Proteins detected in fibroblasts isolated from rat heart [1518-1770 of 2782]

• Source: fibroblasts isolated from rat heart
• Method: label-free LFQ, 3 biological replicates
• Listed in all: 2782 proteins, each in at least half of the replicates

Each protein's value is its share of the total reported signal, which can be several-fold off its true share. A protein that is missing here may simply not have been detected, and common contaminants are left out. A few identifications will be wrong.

1518. Stx12 | 57 ppm
1519. Nt5dc2 | 57 ppm
1520. Ybx3 | 57 ppm
1521. Abcf3 | 57 ppm
1522. Pepd | 57 ppm
1523. Col6a2 | 57 ppm
1524. Ddhd2 | 57 ppm
1525. Eci2 | 57 ppm
1526. Dynll1 | 57 ppm
1527. Cbr3 | 57 ppm
1528. Strn | 57 ppm
1529. Naxd | 57 ppm
1530. Atox1 | 57 ppm
1531. Eif3k | 57 ppm
1532. Zzef1 | 56 ppm
1533. Lgmn | 56 ppm
1534. Naga | 56 ppm
1535. Praf2 | 56 ppm
1536. U2af1l4 | 56 ppm
1537. Pex19 | 56 ppm
1538. Pura | 56 ppm
1539. Rcsd1 | 56 ppm
1540. Ube4b | 56 ppm
1541. Drg1 | 56 ppm
1542. Snx27 | 56 ppm
1543. Erlin2 | 56 ppm
1544. Tmco1 | 56 ppm
1545. Banf1 | 56 ppm
1546. Vps35l | 56 ppm
1547. Hm13 | 55 ppm
1548. Prkar2a | 55 ppm
1549. Lama4 | 55 ppm
1550. Cyb5a | 55 ppm
1551. Mcm4 | 55 ppm
1552. Mat2b | 55 ppm
1553. Rasa1 | 55 ppm
1554. Dhx29 | 55 ppm
1555. Mapk14 | 55 ppm
1556. Sccpdh | 55 ppm
1557. Obsl1 | 55 ppm
1558. Map2k2 | 55 ppm
1559. Ppp6r3 | 55 ppm
1560. Apool | 55 ppm
1561. Gstm5 | 55 ppm
1562. Fxr2 | 55 ppm
1563. Rai14 | 55 ppm
1564. Arhgap5 | 54 ppm
1565. Gps1 | 54 ppm
1566. Gda | 54 ppm
1567. Cog2 | 54 ppm
1568. Ppp5c | 54 ppm
1569. Rpl29 | 54 ppm
1570. Nectin2 | 54 ppm
1571. Sf3b1 | 54 ppm
1572. Cd2ap | 54 ppm
1573. Ndufv3 | 53 ppm
1574. AABR07048397.1 | 53 ppm
1575. Shmt1 | 53 ppm
1576. Nudt21 | 53 ppm
1577. Supt16h | 53 ppm
1578. Fuca1 | 53 ppm
1579. Ascc3 | 52 ppm
1580. Ube3c | 52 ppm
1581. Rbpms | 52 ppm
1582. Nherf2 | 52 ppm
1583. Washc4 | 52 ppm
1584. Lxn | 52 ppm
1585. Arfgap2 | 52 ppm
1586. Cyb5b | 52 ppm
1587. Txndc9 | 52 ppm, found in 2 of 3
1588. Stat6 | 52 ppm
1589. Cpne3 | 52 ppm
1590. Pfdn1 | 52 ppm
1591. Il6st | 52 ppm
1592. Naxe | 52 ppm
1593. Gstm1 | 51 ppm
1594. Tomm34 | 51 ppm
1595. Mrps22 | 51 ppm
1596. Myg1 | 51 ppm
1597. Arpp19 | 51 ppm
1598. Decr1 | 51 ppm
1599. Nipsnap1 | 51 ppm
1600. Slc12a4 | 51 ppm
1601. Actn2 | 51 ppm
1602. Zfpl1 | 51 ppm
1603. Pc | 51 ppm
1604. Lama5 | 50 ppm
1605. Srp14 | 50 ppm
1606. Ap3b1 | 50 ppm
1607. Akt1s1 | 50 ppm
1608. Luc7l2 | 50 ppm
1609. Crat | 50 ppm
1610. Rpl36a | 50 ppm, found in 2 of 3
1611. Lipa | 50 ppm
1612. Dbn1 | 50 ppm
1613. Mybbp1a | 50 ppm
1614. Timm8a | 50 ppm
1615. Mob1a | 50 ppm
1616. Tollip | 50 ppm
1617. Cdk4 | 50 ppm
1618. Pelo | 49 ppm
1619. Coro7 | 49 ppm
1620. Asl | 49 ppm
1621. Sec62 | 49 ppm
1622. Golph3 | 49 ppm
1623. Atad3a | 49 ppm
1624. Cuta | 49 ppm
1625. Eloc | 49 ppm
1626. Pttg1ip | 49 ppm
1627. Trio | 49 ppm
1628. Prcp | 49 ppm
1629. Nmt2 | 48 ppm
1630. Cadm4 | 48 ppm
1631. Prxl2a | 48 ppm
1632. Pxdn | 48 ppm
1633. Naa50 | 48 ppm
1634. Armcx3 | 48 ppm
1635. Polr1c | 48 ppm, found in 2 of 3
1636. Sirt2 | 48 ppm
1637. Elp1 | 48 ppm
1638. Dpm1 | 48 ppm
1639. Alad | 48 ppm
1640. Fdft1 | 48 ppm
1641. Atp1a3/Atp1a2 | 48 ppm
1642. Emc7 | 48 ppm
1643. Ppt1 | 48 ppm
1644. Soat1 | 48 ppm
1645. Vps26b | 48 ppm
1646. Myh3 | 48 ppm, found in 2 of 3
1647. Gpd2 | 48 ppm
1648. Tsnax | 48 ppm
1649. Tax1bp1 | 47 ppm
1650. Cox7a2 | 47 ppm
1651. Metap2 | 47 ppm
1652. Abcf2 | 47 ppm
1653. Grb2 | 47 ppm
1654. Ccdc22 | 47 ppm
1655. Emc8 | 47 ppm
1656. Cttnbp2nl | 47 ppm
1657. Acsl4 | 47 ppm
1658. Hk2 | 47 ppm
1659. Me2 | 47 ppm
1660. Nek9 | 46 ppm
1661. Trip11 | 46 ppm
1662. Arl1 | 46 ppm
1663. Galns | 46 ppm
1664. Ggcx | 46 ppm
1665. Slc44a2 | 46 ppm
1666. Tspan4 | 46 ppm
1667. Acads | 46 ppm
1668. Scamp1 | 46 ppm
1669. Plcb3 | 45 ppm
1670. Prpsap2 | 45 ppm
1671. Nras/Kras | 45 ppm
1672. Tm9sf4 | 45 ppm
1673. Ncapd2 | 45 ppm
1674. Cers2 | 45 ppm
1675. Ndufa6 | 45 ppm
1676. LOC501282 | 45 ppm
1677. Fkbp11 | 45 ppm
1678. Nipsnap2 | 45 ppm
1679. Rab8a | 45 ppm
1680. Pigs | 45 ppm
1681. Ppp4r3b | 45 ppm, found in 2 of 3
1682. Sdcbp | 45 ppm
1683. Skic3 | 45 ppm
1684. Tpp1 | 44 ppm
1685. Flot1 | 44 ppm
1686. Yipf3 | 44 ppm
1687. Mical1 | 44 ppm
1688. Sqstm1 | 44 ppm
1689. Plat | 44 ppm
1690. Mipep | 44 ppm, found in 2 of 3
1691. Rbp1 | 44 ppm
1692. Map7d1 | 44 ppm
1693. Hmox1 | 44 ppm
1694. Scrib | 44 ppm
1695. Clasp1 | 44 ppm
1696. Acox1 | 44 ppm
1697. Unc45b | 44 ppm
1698. Chmp4b | 44 ppm
1699. Pofut2 | 44 ppm
1700. Eif1ax | 44 ppm
1701. Arhgap17 | 44 ppm
1702. Apmap | 44 ppm
1703. Mxra8 | 43 ppm
1704. Stx18 | 43 ppm
1705. Rps27l | 43 ppm
1706. Pcyt1a | 43 ppm
1707. Dock7 | 43 ppm
1708. Ythdf3 | 43 ppm
1709. Actr10 | 43 ppm
1710. Scp2 | 43 ppm
1711. Fubp3 | 43 ppm
1712. Rala | 43 ppm
1713. Vamp8 | 43 ppm
1714. Mdp1 | 43 ppm
1715. Plekho2 | 43 ppm
1716. Jpt2 | 43 ppm
1717. Fyco1 | 43 ppm
1718. Lcp1 | 43 ppm
1719. Apob | 43 ppm
1720. Hbs1l | 43 ppm
1721. Puf60 | 43 ppm
1722. Afap1 | 43 ppm
1723. Get4 | 43 ppm
1724. Srsf11 | 43 ppm
1725. Pgghg | 42 ppm
1726. Pcyt2 | 42 ppm
1727. Hnrnpl | 42 ppm
1728. Sord | 42 ppm
1729. Clip1 | 42 ppm
1730. Itga9 | 42 ppm
1731. Tbrg4 | 42 ppm
1732. Mcm6 | 42 ppm
1733. Snrpd2 | 42 ppm
1734. Usp4 | 42 ppm
1735. Nln | 42 ppm
1736. Map1s | 42 ppm
1737. Abraxas2 | 42 ppm
1738. Man2c1 | 42 ppm
1739. A0A0G2JUX5 | 42 ppm
1740. Ppp1cc | 42 ppm
1741. Acap2 | 41 ppm
1742. Ptgr2 | 41 ppm
1743. Hddc2 | 41 ppm
1744. Dab2 | 41 ppm
1745. Alg2 | 41 ppm
1746. Snap23 | 41 ppm
1747. Inpp1 | 41 ppm
1748. Slc25a24 | 41 ppm
1749. Skic8 | 41 ppm
1750. Itga4 | 41 ppm
1751. Gpd1l | 41 ppm
1752. Parp3 | 41 ppm
1753. Cpq | 40 ppm
1754. Eif4g3 | 40 ppm
1755. Dctn4 | 40 ppm
1756. Strn3 | 40 ppm
1757. Rock1 | 40 ppm
1758. Fcgrt | 40 ppm
1759. Tomm70 | 40 ppm
1760. Fads3 | 40 ppm
1761. Psme4 | 40 ppm
1762. Dnajc10 | 40 ppm
1763. Gnai3 | 40 ppm
1764. Jph2 | 40 ppm
1765. Acy1a | 40 ppm
1766. Npl | 40 ppm
1767. Emc2 | 39 ppm
1768. Nudcd2 | 39 ppm
1769. A0A0G2K3V4 | 39 ppm
1770. Msmo1 | 39 ppm